Gallus gallus Cleft lip and palate transmembrane protein 1-like protein (CLPTM1L) [F1NME5]

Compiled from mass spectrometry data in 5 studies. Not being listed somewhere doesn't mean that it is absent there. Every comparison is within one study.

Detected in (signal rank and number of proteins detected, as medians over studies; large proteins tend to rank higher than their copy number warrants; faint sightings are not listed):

- embryonic fibroblasts — no. 1500 of 2300 (1 study)
- bursa of Fabricius (Gallus gallus with Reticuloendotheliosis virus) — no. 2500 of 5600 (1 study)
- chondrogenic micromass culture — no. 3100 of 5900 (1 study)
- liver — no. 3500 of 5300 (1 study)

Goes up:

- chondrogenic micromass cultures from chicken embryonic limb bud chondroprogenitor cells | day 15 vs day 1 of chondrogenic culture | 2.3x (n=3)
- chondrogenic micromass cultures from chicken embryonic limb bud chondroprogenitor cells | day 6 vs day 1 of chondrogenic culture | 1.9x (n=3)

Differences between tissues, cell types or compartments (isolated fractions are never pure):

- Gallus gallus embryo cells | migrasomes (collagen) vs cell body | 3.3x higher (n=3)